Title: Gallus gallus PTTG1IP (PSI domain-containing protein)

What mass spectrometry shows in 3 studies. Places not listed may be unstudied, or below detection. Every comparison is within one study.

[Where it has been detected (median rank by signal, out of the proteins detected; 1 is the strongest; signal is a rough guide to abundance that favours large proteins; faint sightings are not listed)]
brain; no. 3000 of 6300 (1 study)

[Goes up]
chondrogenic micromass cultures from chicken embryonic limb bud chondroprogenitor cells | day 15 vs day 1 of chondrogenic culture | 2.4-fold (n=3)

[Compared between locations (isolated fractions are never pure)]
Gallus gallus embryo cells | migrasomes (collagen) vs cell body | 1.6-fold higher (n=3)
Gallus gallus embryo cells | migrasomes (trypsin) vs cell body | 1.5-fold higher (n=2)